Title: PF3D7_0219600 Replication factor C subunit 1 in Plasmodium falciparum

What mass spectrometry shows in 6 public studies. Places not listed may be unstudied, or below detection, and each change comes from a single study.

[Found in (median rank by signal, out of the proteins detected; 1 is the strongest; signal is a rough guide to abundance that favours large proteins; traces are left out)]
- cultured cells [rank 400 of 3800 (2 studies, 210 to 590)]
- stage V gametocytes [rank 380 of 2300 (1 study)]
- gametocytes [rank 630 of 4300 (1 study)]
- cultured cells (Plasmodium falciparum with Homo sapiens) [rank 570 of 2500 (1 study)]
- asexual blood stage (Plasmodium falciparum with Homo sapiens) [rank 1200 of 5900 (1 study)]

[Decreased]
- GID2 knockout vs wild type — Plasmodium falciparum parasites in cultured human red blood cells, whole cell lysate — 2-fold (n=5)
- DPL deletion vs wild type, day 6 — Plasmodium falciparum IGP2 gametocytes in cultured human red blood cells — 2.4-fold (n=4)
- DPL deletion vs wild type, day 9 — Plasmodium falciparum IGP2 gametocytes in cultured human red blood cells — 3.4-fold (n=4)
- DPL deletion vs wild type, day 12 — Plasmodium falciparum IGP2 gametocytes in cultured human red blood cells — 6-fold (n=4)

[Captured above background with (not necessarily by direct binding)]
- PF3D7_0306100-GFP pull-down vs control beads — GFP-trap pull-downs from nuclear extract of mixed-stage asexual Plasmodium falciparum 3D7 parasites — 2.8-fold (n=4)
- PF3D7_1225200-GFP pull-down vs control beads — GFP-trap pull-downs from nuclear extract of mixed-stage asexual Plasmodium falciparum 3D7 parasites — 2.6-fold (n=4)
- PF3D7_1451200-GFP pull-down vs control beads — GFP-trap pull-downs from nuclear extract of mixed-stage asexual Plasmodium falciparum 3D7 parasites — 2.6-fold (n=4)